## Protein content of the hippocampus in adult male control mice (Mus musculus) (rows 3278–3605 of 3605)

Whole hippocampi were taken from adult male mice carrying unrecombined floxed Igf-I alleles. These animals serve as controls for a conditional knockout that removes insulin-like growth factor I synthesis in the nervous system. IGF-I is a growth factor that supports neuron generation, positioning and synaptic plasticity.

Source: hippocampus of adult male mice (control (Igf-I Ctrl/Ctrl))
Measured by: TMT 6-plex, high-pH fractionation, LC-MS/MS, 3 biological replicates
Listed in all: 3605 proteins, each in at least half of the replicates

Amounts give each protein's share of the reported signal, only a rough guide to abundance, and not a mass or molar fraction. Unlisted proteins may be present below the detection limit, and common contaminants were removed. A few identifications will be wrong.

gene	name	abundance (ppm)	seen in
Serpinb9	Leukocyte elastase inhibitor	6	3/3
Ppfia4	Protein tyrosine phosphatase, receptor type, f polypeptide (PTPRF),-interacting protein (liprin), alpha 4	5.9	3/3
Mrps28	Small ribosomal subunit protein bS1m	5.9	3/3
Czib	CXXC motif containing zinc binding protein	5.9	3/3
Unc5a	Netrin receptor UNC5A	5.9	3/3
Ubfd1	Ubiquitin domain-containing protein UBFD1	5.9	3/3
Gipc1	PDZ domain-containing protein GIPC1	5.9	3/3
Rasgrp1	RAS guanyl-releasing protein 1	5.9	2/3
Usp19	Ubiquitin carboxyl-terminal hydrolase 19	5.9	3/3
Nhlrc2	NHL repeat-containing protein 2	5.9	3/3
Nubpl	Iron-sulfur cluster transfer protein NUBPL	5.8	3/3
Babam2	BRISC and BRCA1-A complex member 2	5.8	3/3
Mrpl15	Large ribosomal subunit protein uL15m	5.8	2/3
Slc6a9	Sodium- and chloride-dependent glycine transporter 1	5.8	3/3
Nbas	Neuroblastoma amplified sequence	5.8	3/3
Sidt1	SID1 transmembrane family member 1	5.7	3/3
Fam131b	Protein FAM131B	5.7	2/3
Nlgn1	Neuroligin-1	5.7	3/3
Mrpl10	Large ribosomal subunit protein uL10m	5.7	3/3
Homer3	Homer protein homolog 3	5.7	3/3
Brinp1	BMP/retinoic acid-inducible neural-specific protein 1	5.7	3/3
Faim2	Protein lifeguard 2	5.7	3/3
Sec16a	Protein transport protein Sec16A	5.7	3/3
Ntrk3	NT-3 growth factor receptor	5.7	3/3
Tuba1c	Tubulin alpha-1C chain	5.7	3/3
Pak4	Serine/threonine-protein kinase PAK 4	5.6	3/3
Tcf25	Ribosome quality control complex subunit TCF25	5.6	3/3
Rptor	Regulatory-associated protein of mTOR	5.6	3/3
Fbxo22	F-box only protein 22	5.6	2/3
Sorl1	Sortilin-related receptor	5.6	3/3
Srp72	Signal recognition particle subunit SRP72	5.6	3/3
Rtn4rl2	Reticulon-4 receptor-like 2	5.5	3/3
Lama1	Laminin subunit alpha-1	5.5	3/3
Ubac1	Ubiquitin-associated domain-containing protein 1	5.5	3/3
Mrpl23	Large ribosomal subunit protein uL23m	5.5	3/3
Acy1	Aminoacylase-1	5.5	3/3
Gprasp1	G-protein coupled receptor-associated sorting protein 1	5.5	3/3
Agap1	Arf-GAP with GTPase, ANK repeat and PH domain-containing protein 1	5.5	3/3
Vcam1	Vascular cell adhesion protein 1	5.5	3/3
Aspscr1	Tether containing UBX domain for GLUT4	5.5	3/3
Samd14	Sterile alpha motif domain-containing protein 14	5.4	3/3
Dgki	Diacylglycerol kinase iota	5.4	3/3
Gnai3	Guanine nucleotide-binding protein G(i) subunit alpha-3	5.4	3/3
Maged2	Melanoma-associated antigen D1	5.4	2/3
Mlycd	Malonyl-CoA decarboxylase, mitochondrial	5.4	3/3
Agtpbp1	Cytosolic carboxypeptidase 1	5.4	3/3
Parg	Poly(ADP-ribose) glycohydrolase	5.3	3/3
Ppp2r2d	Serine/threonine-protein phosphatase 2A 55 kDa regulatory subunit B delta isoform	5.3	3/3
Tbc1d15	TBC1 domain family member 15	5.2	3/3
Htra1	Serine protease HTRA1	5.2	3/3
Kcmf1	E3 ubiquitin-protein ligase KCMF1	5.2	3/3
Mcf2l	Guanine nucleotide exchange factor DBS	5.2	2/3
Fmr1	Fragile X messenger ribonucleoprotein 1	5.2	3/3
Skic2	Superkiller complex protein 2	5.2	3/3
Raph1	Ras association (RalGDS/AF-6) and pleckstrin homology domains 1	5.1	3/3
Gprasp2	G-protein coupled receptor-associated sorting protein 2	5.1	3/3
Dph1	2-(3-amino-3-carboxypropyl)histidine synthase subunit 1	5.1	2/3
Ddrgk1	DDRGK domain-containing protein 1	5.1	3/3
Fbxo4	F-box only protein 4	5.1	3/3
Cand2	Cullin-associated NEDD8-dissociated protein 2	5.1	3/3
Necab1	N-terminal EF-hand calcium-binding protein 1	5.1	3/3
Scoc	Short coiled-coil protein	5.1	3/3
Ciao1	Probable cytosolic iron-sulfur protein assembly protein CIAO1	5	3/3
Fn1	Fibronectin	5	3/3
Ptpn3	Tyrosine-protein phosphatase non-receptor type 3	5	3/3
Rgs12	Regulator of G-protein signaling 12	5	3/3
Tmem132a	Transmembrane protein 132A	5	3/3
Kank2/Kank4	KN motif and ankyrin repeat domain-containing protein 2	5	2/3
Celf4	CUGBP Elav-like family member 4	5	3/3
Acbd5	Acyl-CoA-binding domain-containing protein 5	5	3/3
Efnb1	Ephrin-B1	4.9	2/3
Zzef1	Zinc finger ZZ-type and EF-hand domain-containing protein 1	4.9	3/3
Miga1	Mitoguardin 1	4.9	3/3
Nlgn4l	Neuroligin 4-like	4.9	3/3
Lzts3	Leucine zipper putative tumor suppressor 3	4.9	3/3
Fcsk	L-fucose kinase	4.9	3/3
Ubqln2	Ubiquilin-2	4.9	3/3
Uqcc2	Ubiquinol-cytochrome c reductase complex assembly factor 2	4.9	3/3
Slc25a14	Brain mitochondrial carrier protein 1	4.9	3/3
Sart1	U4/U6.U5 tri-snRNP-associated protein 1	4.9	2/3
Ilvbl	2-hydroxyacyl-CoA lyase 2	4.8	3/3
Sugp2	SURP and G-patch domain-containing protein 2	4.8	3/3
Diaph1	Protein diaphanous homolog 1	4.8	3/3
Gfpt1/Gfpt2	Glutamine--fructose-6-phosphate aminotransferase [isomerizing] 1	4.8	3/3
Letmd1	LETM1 domain-containing protein 1	4.8	3/3
Abcb1a/Abcb1b	ATP-dependent translocase ABCB1	4.8	3/3
Mtfp1	Mitochondrial fission process protein 1	4.8	3/3
Ppp1r14a	Protein phosphatase 1 regulatory subunit 14A	4.7	3/3
Zc3h4	Zinc finger CCCH domain-containing protein 4	4.7	3/3
Serpinh1	Serpin H1	4.7	3/3
Sephs1	Selenide, water dikinase 1	4.6	2/3
Fbxo3	F-box only protein 3	4.6	3/3
Eif1	Eukaryotic translation initiation factor 1	4.6	2/3
Ankrd13a	Ankyrin repeat domain-containing protein 13A	4.6	2/3
Drg1	Developmentally-regulated GTP-binding protein 1	4.6	3/3
Kctd13/Kctd10/Tnfaip1	BTB/POZ domain-containing adapter for CUL3-mediated RhoA degradation protein 1	4.6	3/3
Kcnb1	Potassium voltage-gated channel subfamily B member 1	4.6	3/3
Samd4b	Protein Smaug homolog 2	4.6	3/3
Anapc5	Anaphase-promoting complex subunit 5	4.5	3/3
Lrrc8c	Volume-regulated anion channel subunit LRRC8C	4.5	3/3
Rgs7bp	Regulator of G-protein signaling 7-binding protein	4.5	3/3
Adpgk	ADP-dependent glucokinase	4.5	3/3
Rasal2	RAS protein activator like 2	4.5	3/3
Pomgnt2	Protein O-linked-mannose beta-1,4-N-acetylglucosaminyltransferase 2	4.5	3/3
Atrx	Transcriptional regulator ATRX	4.4	3/3
Scfd2	Sec1 family domain-containing protein 2	4.4	2/3
Diaph2	Protein diaphanous homolog 2	4.4	3/3
Stk3	Serine/threonine-protein kinase 3	4.4	3/3
F8a1	40-kDa huntingtin-associated protein	4.3	3/3
Flii	Protein flightless-1 homolog	4.3	3/3
Stard10	START domain-containing protein 10	4.3	3/3
Pltp	Phospholipid transfer protein	4.3	3/3
Dock1	Dedicator of cytokinesis protein 1	4.3	3/3
Vps37c	Vacuolar protein sorting-associated protein 37C	4.3	3/3
Atl2	Atlastin-2	4.3	3/3
Vamp3	Vesicle-associated membrane protein 3	4.3	3/3
Trappc10	Trafficking protein particle complex subunit 10	4.2	3/3
Psme3	Proteasome activator complex subunit 3	4.2	3/3
Psmg2	Proteasome assembly chaperone 2	4.2	3/3
Vamp7	Vesicle-associated membrane protein 7	4.2	3/3
Tor1aip2	Torsin-1A-interacting protein 2, isoform IFRG15	4.2	3/3
Bzw2	eIF5-mimic protein 1	4.2	3/3
Rtl8b	CAAX box 1 homolog A (Human)	4.2	3/3
Cpped1	Serine/threonine-protein phosphatase CPPED1	4.2	3/3
Mrpl20	Large ribosomal subunit protein bL20m	4.1	3/3
Cars2	Probable cysteine--tRNA ligase, mitochondrial	4.1	3/3
Mrps31	Small ribosomal subunit protein mS31	4.1	3/3
Mfn1	Mitofusin-1	4.1	2/3
Ap3b1	AP-3 complex subunit beta-1	4.1	3/3
Grk6/Grk5	G protein-coupled receptor kinase 6	4.1	2/3
Adgrb3	Adhesion G protein-coupled receptor B3	4.1	3/3
Atxn3	Ataxin-3	4	3/3
Ngly1	Peptide-N(4)-(N-acetyl-beta-glucosaminyl)asparagine amidase	4	3/3
Tp53bp1	TP53-binding protein 1	4	3/3
Tgfb1i1	Transforming growth factor beta-1-induced transcript 1 protein	4	3/3
Ube4b	Ubiquitin conjugation factor E4 B	4	3/3
Wdr54	WD repeat-containing protein 54	4	3/3
Pip5k1a	Phosphatidylinositol 4-phosphate 5-kinase type-1 alpha	4	3/3
Hddc2	5'-deoxynucleotidase HDDC2	4	3/3
Arf6	ADP-ribosylation factor 6	3.9	3/3
Znfx1	NFX1-type zinc finger-containing protein 1	3.9	3/3
Nrxn2	Neurexin-2	3.9	2/3
Slc9a6	Sodium/hydrogen exchanger 6	3.9	3/3
Armc8	Armadillo repeat-containing protein 8	3.9	3/3
Ddr1	Epithelial discoidin domain-containing receptor 1	3.8	3/3
Hecw1	E3 ubiquitin-protein ligase HECW1	3.8	2/3
Pald1	Paladin	3.8	3/3
Tango2	Transport and Golgi organization 2 homolog	3.8	2/3
Lrsam1	E3 ubiquitin-protein ligase LRSAM1	3.7	3/3
Eif3d	Eukaryotic translation initiation factor 3 subunit D	3.7	3/3
Jak1	Tyrosine-protein kinase JAK1	3.7	3/3
Dop1b	Protein DOP1B	3.7	3/3
Larp1	La-related protein 1	3.6	3/3
Nudt18	8-oxo-dGDP phosphatase NUDT18	3.6	3/3
Col22a1	Collagen, type XXII, alpha 1	3.6	3/3
Btbd8	BTB/POZ domain-containing protein 8	3.6	3/3
Smarca4/Smarca2	SWI/SNF-related matrix-associated actin-dependent regulator of chromatin subfamily A member 4	3.6	3/3
Ehd4	EH domain-containing protein 4	3.6	3/3
Pigs	GPI-anchor transamidase component PIGS	3.6	3/3
Chat	Choline O-acetyltransferase	3.6	2/3
Ctps2	CTP synthase 2	3.5	3/3
Hace1	E3 ubiquitin-protein ligase HACE1	3.5	2/3
Washc5	WASH complex subunit 5	3.5	3/3
Adck1	AarF domain-containing protein kinase 1	3.5	3/3
Trir	Telomerase RNA component interacting RNase	3.5	2/3
Gnpda2	Glucosamine-6-phosphate deaminase 2	3.5	3/3
Bsdc1	BSD domain-containing protein 1	3.4	3/3
Birc6	Dual E2 ubiquitin-conjugating enzyme/E3 ubiquitin-protein ligase BIRC6	3.4	2/3
Flad1	FAD synthase	3.4	3/3
Fam91a1	Protein FAM91A1	3.4	2/3
Supt6h	Transcription elongation factor SPT6	3.4	3/3
Cul9	Cullin-9	3.3	3/3
Ncln	BOS complex subunit NCLN	3.3	3/3
Atp9b	Probable phospholipid-transporting ATPase IIB	3.3	3/3
Lpcat1	Lysophosphatidylcholine acyltransferase 1	3.3	3/3
Nop58	Nucleolar protein 58	3.3	3/3
Nup210	Nuclear pore membrane glycoprotein 210	3.3	3/3
Rbm12b2/Rbm12b1	RNA-binding protein 12B-B	3.3	2/3
Map3k10	Mitogen-activated protein kinase kinase kinase 10	3.3	3/3
Stk11ip	Serine/threonine-protein kinase 11-interacting protein	3.3	3/3
Naaa	N-acylethanolamine-hydrolyzing acid amidase	3.3	3/3
Hemk2	Methyltransferase HEMK2	3.2	3/3
Urgcp	Up-regulator of cell proliferation	3.2	3/3
Hmbs	Porphobilinogen deaminase	3.2	2/3
Clpb	Mitochondrial disaggregase	3.1	3/3
Golph3	Golgi phosphoprotein 3	3.1	3/3
Cog5	Conserved oligomeric Golgi complex subunit 5	3.1	2/3
Aass	Alpha-aminoadipic semialdehyde synthase, mitochondrial	3.1	3/3
Thumpd3	tRNA (guanine(6)-N(2))-methyltransferase THUMP3	3.1	3/3
Pik3ca	Phosphatidylinositol 4,5-bisphosphate 3-kinase catalytic subunit alpha isoform	3	3/3
Scn8a	Sodium channel protein type 8 subunit alpha	3	2/3
Dennd10	DENN domain-containing protein 10	3	2/3
Dnajc7	DnaJ homolog subfamily C member 7	2.9	2/3
Stard7	StAR-related lipid transfer protein 7, mitochondrial	2.9	2/3
Rmc1	Regulator of MON1-CCZ1 complex	2.9	3/3
Pfkfb2	6-phosphofructo-2-kinase/fructose-2,6-bisphosphatase 2	2.9	3/3
Anpep	Aminopeptidase N	2.8	3/3
Tamalin	General receptor for phosphoinositides 1-associated scaffold protein	2.8	3/3
Chn1	N-chimaerin	2.8	2/3
Dtx3	Probable E3 ubiquitin-protein ligase DTX3	2.8	2/3
Hspa14	Heat shock 70 kDa protein 14	2.8	3/3
Fryl	FRY like transcription coactivator	2.8	3/3
Lmtk2	Serine/threonine-protein kinase LMTK2	2.7	3/3
Tigar	Fructose-2,6-bisphosphatase TIGAR	2.7	3/3
Nt5c3a	Cytosolic 5'-nucleotidase 3A	2.7	2/3
Hopx	Homeodomain-only protein	2.6	2/3
Ranbp6	Ran-binding protein 6	2.6	3/3
Utrn	Utrophin	2.6	3/3
Bag3	BAG family molecular chaperone regulator 3	2.6	3/3
Rcbtb1	RCC1 and BTB domain-containing protein 1	2.6	3/3
Rps6kc1	Ribosomal protein S6 kinase delta-1	2.6	3/3
Pds5b	Sister chromatid cohesion protein PDS5 homolog B	2.6	3/3
Atg4b	Cysteine protease ATG4B	2.6	2/3
Plxnd1	Plexin-D1	2.6	3/3
Tnfaip8	Tumor necrosis factor alpha-induced protein 8	2.5	3/3
Cacna1c	Voltage-dependent L-type calcium channel subunit alpha-1C	2.5	2/3
Pacsin3	Protein kinase C and casein kinase II substrate protein 3	2.5	2/3
Arhgap17	Rho GTPase-activating protein 17	2.5	3/3
Snx32	Sorting nexin-32	2.5	3/3
Depdc5	GATOR1 complex protein DEPDC5	2.4	3/3
Cbx1	Chromobox protein homolog 1	2.4	3/3
Lrrtm2	Leucine-rich repeat transmembrane neuronal protein 2	2.4	2/3
Pigk	GPI-anchor transamidase	2.4	2/3
Hcn2	Potassium/sodium hyperpolarization-activated cyclic nucleotide-gated channel 2	2.4	3/3
Bltp1	Bridge-like lipid transfer protein family member 1	2.4	3/3
Ngb	Neuroglobin	2.4	2/3
Myg1	MYG1 exonuclease	2.3	3/3
Thnsl2	Threonine synthase-like 2	2.3	2/3
Fto	Alpha-ketoglutarate-dependent dioxygenase FTO	2.3	3/3
Sdcbp	Syntenin-1	2.3	2/3
Cpox	Oxygen-dependent coproporphyrinogen-III oxidase, mitochondrial	2.3	3/3
Hnrnph2	Heterogeneous nuclear ribonucleoprotein H2	2.3	2/3
Epg5	Ectopic P granules protein 5 homolog	2.2	3/3
Polr2g	DNA-directed RNA polymerase II subunit RPB7	2.2	2/3
Yars2	Tyrosine--tRNA ligase, mitochondrial	2.2	3/3
Cstf3	Cleavage stimulation factor subunit 3	2.2	3/3
Abhd4	(Lyso)-N-acylphosphatidylethanolamine lipase	2.2	3/3
Dhx29/Dhx57	ATP-dependent RNA helicase DHX29	2.2	3/3
Cnnm1	Metal transporter CNNM1	2.2	2/3
Lcp1	Plastin-2	2.2	2/3
Sfr1	Swi5-dependent recombination DNA repair protein 1 homolog	2.2	2/3
Cc2d1a	Coiled-coil and C2 domain-containing protein 1A	2.2	3/3
Kcnq2	Potassium voltage-gated channel subfamily KQT member 2	2.1	2/3
2410002F23Rik	RIKEN cDNA 2410002F23 gene	2.1	2/3
Dop1a	Protein DOP1A	2.1	3/3
Tubgcp2	Gamma-tubulin complex component 2	2.1	2/3
Otulin	Ubiquitin thioesterase otulin	2.1	2/3
Nova1	RNA-binding protein Nova-1	2.1	2/3
Commd5	COMM domain-containing protein 5	2.1	3/3
Keap1	Kelch-like ECH-associated protein 1	2	3/3
Fbxo6	F-box only protein 6	2	3/3
Eif6	Eukaryotic translation initiation factor 6	2	3/3
Itm2b	Integral membrane protein 2B	2	3/3
Prpf38b	Pre-mRNA-splicing factor 38B	1.9	2/3
Sirt5	NAD-dependent protein deacylase sirtuin-5, mitochondrial	1.9	2/3
Strada	STE20-related kinase adapter protein alpha	1.9	3/3
Wdr19	WD repeat-containing protein 19	1.9	3/3
Fkbp15	FK506-binding protein 15	1.9	3/3
Cfap36	Cilia- and flagella-associated protein 36	1.9	3/3
Crppa	D-ribitol-5-phosphate cytidylyltransferase	1.9	3/3
Prp4k	Serine/threonine-protein kinase PRP4 homolog	1.8	2/3
Sema4a	Semaphorin-4A	1.8	3/3
Mrpl19	Large ribosomal subunit protein bL19m	1.8	2/3
Lrrc14	Leucine-rich repeat-containing protein 14	1.8	2/3
Sf3b4	Splicing factor 3B subunit 4	1.7	3/3
Ipo11	Importin-11	1.7	2/3
Cherp	Calcium homeostasis endoplasmic reticulum protein	1.7	2/3
Limch1	LIM and calponin homology domains-containing protein 1	1.7	3/3
Borcs6	BLOC-1-related complex subunit 6	1.6	3/3
Cnot10	CCR4-NOT transcription complex subunit 10	1.6	2/3
Mrps30	Large ribosomal subunit protein mL65	1.6	3/3
Rprd1a	Regulation of nuclear pre-mRNA domain-containing protein 1A	1.6	2/3
S100a11	Protein S100-A11	1.6	2/3
Nos1ap	Carboxyl-terminal PDZ ligand of neuronal nitric oxide synthase protein	1.6	2/3
Fam234b	Protein FAM234B	1.6	2/3
Wdr11	WD repeat-containing protein 11	1.6	2/3
Tenm4	Teneurin-4	1.5	3/3
Gpc1	Glypican-1	1.5	2/3
Zw10	Centromere/kinetochore protein zw10 homolog	1.5	3/3
Scrn2	Secernin-2	1.5	3/3
Eefsec	Selenocysteine-specific elongation factor	1.4	3/3
Cog3	Conserved oligomeric Golgi complex subunit 3	1.4	3/3
Lipe	Hormone-sensitive lipase	1.4	3/3
Ppm1g	Protein phosphatase 1G	1.3	2/3
Commd6	COMM domain-containing protein 6	1.3	3/3
Tgfbrap1	Transforming growth factor-beta receptor-associated protein 1	1.3	2/3
Mars2	Methionine--tRNA ligase, mitochondrial	1.2	3/3
Ubqln4	Ubiquilin-4	1.2	3/3
Lnpep	Leucyl-cystinyl aminopeptidase	1.2	3/3
Jakmip2	Janus kinase and microtubule interacting protein 2	1.2	3/3
Erbin	Erbin	1.2	3/3
Ap3m1	AP-3 complex subunit mu-1	1.2	2/3
Tsen34	tRNA-splicing endonuclease subunit Sen34	1.2	2/3
Phkb	Phosphorylase b kinase regulatory subunit beta	1.2	2/3
Pgap1	GPI inositol-deacylase	1.2	3/3
Rab31	Ras-related protein Rab-31	1.2	3/3
Cyp51a1	Lanosterol 14-alpha demethylase	1.1	2/3
Mtap	S-methyl-5'-thioadenosine phosphorylase	1.1	2/3
Abracl	Costars family protein ABRACL	1.1	3/3
Surf4	Surfeit locus protein 4	1.1	3/3
Naa25	N-alpha-acetyltransferase 25, NatB auxiliary subunit	1	3/3
Matn4	Matrilin-4	1	2/3
Sec61a2	Protein transport protein Sec61 subunit alpha isoform 2	0.99	3/3
Ube2f	NEDD8-conjugating enzyme UBE2F	0.92	2/3
Apba1	Amyloid-beta A4 precursor protein-binding family A member 1	0.92	2/3
Trip12	E3 ubiquitin-protein ligase TRIP12	0.92	2/3
Cda	Cytidine deaminase	0.9	2/3
Fbxo44	F-box only protein 44	0.88	2/3
Neo1	Neogenin	0.88	2/3
Ttyh3	Protein tweety homolog 3	0.86	3/3
Nup133	Nuclear pore complex protein Nup133	0.82	3/3
Dnajc2	DnaJ homolog subfamily C member 2	0.74	2/3
Saal1	Protein SAAL1	0.71	2/3
Marchf5	E3 ubiquitin-protein ligase MARCHF5	0.69	2/3
Ttc19	Tetratricopeptide repeat protein 19, mitochondrial	0.66	2/3
Tor1a	Torsin-1A	0.53	2/3
Ptp4a2	Protein tyrosine phosphatase type IVA 2	0.51	3/3
Cpsf6	Cleavage and polyadenylation specificity factor subunit 6	0.5	3/3
Syne2	Nesprin-2	0.5	2/3
Dnal1	Dynein axonemal light chain 1	0.49	3/3
Acvr1b	Activin receptor type-1B	0.49	2/3
Phaf1	Phagosome assembly factor 1	0.48	2/3
Mtrex	Exosome RNA helicase MTR4	0.4	3/3
Pigt	GPI-anchor transamidase component PIGT	0.38	3/3
Usp35	Ubiquitin carboxyl-terminal hydrolase	0.38	2/3
Higd1a	HIG1 domain family member 1A, mitochondrial	0.34	3/3
Pex14	Peroxisomal membrane protein PEX14	0.26	3/3
Pde12	2',5'-phosphodiesterase 12	0.25	2/3